**Metabolites of beech wood blocks colonised by Mucidula mucida at constant 15°C**

Autoclaved beech (Fagus sylvatica) wood blocks were pre-colonised for eight weeks by Mucidula mucida, the porcelain fungus, a white-rot basidiomycete common in early decay communities on beech branches. They were then kept in the dark at a constant 15°C for a further eight weeks. Chipped wood was extracted in acetonitrile, methanol and water, derivatized by methoximation and silylation, and analysed by GC-MS. The extract holds compounds from both the fungus and the partly decayed wood.

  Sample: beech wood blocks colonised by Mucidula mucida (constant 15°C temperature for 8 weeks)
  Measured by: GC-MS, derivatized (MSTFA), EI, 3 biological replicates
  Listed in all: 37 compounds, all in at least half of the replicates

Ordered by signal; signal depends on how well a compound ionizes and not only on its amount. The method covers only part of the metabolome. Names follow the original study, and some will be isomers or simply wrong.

Neotrehalose; Xylitol; Syringic acid; Malic acid; Benzoic acid; myo-Inositol; Palmitic acid; Stearic acid; Behenic acid; Glucose; Vanillic acid; Glycolic acid; Glyceric acid; Fumaric acid; Threose; Citric acid: seen in 2 of 3; Glycerol; Sinapyl alcohol; Protocatechuic acid; Phosphoric acid; Guaiacylglycerol; Caproic acid; Erythronic acid-1,4-lactone; 2,6-Dimethoxyhydroquinone; Glycerophosphoric acid; Glutaric acid; Glucosone.
Galactose; Butyric acid; Ribose; Ethyl lactate; Glyceraldehyde: seen in 2 of 3; Erythronic acid: seen in 2 of 3; Glyoxylic acid; Azelaic acid; Nonanoic acid: seen in 2 of 3; Levulinic acid: seen in 2 of 3.

Many of the aromatic compounds are lignin monomers or their breakdown products: syringic, vanillic and protocatechuic acids, sinapyl alcohol, guaiacylglycerol and 2,6-dimethoxyhydroquinone. This fits white-rot attack on beech lignin, which is rich in syringyl and guaiacyl units. Xylitol ranks high, consistent with the xylan-rich hemicellulose of hardwoods.